Title: Ovis aries CCT5 Chaperonin containing TCP1 subunit 5 [A0AC11CBW8]

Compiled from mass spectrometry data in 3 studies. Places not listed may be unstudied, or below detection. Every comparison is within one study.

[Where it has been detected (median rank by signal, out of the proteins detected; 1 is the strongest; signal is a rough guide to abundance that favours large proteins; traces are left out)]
* sperm | rank 67 of 580 (1 study)
* lymphatic muscle cells | rank 180 of 770 (1 study)
* liver | rank 490 of 4800 (1 study)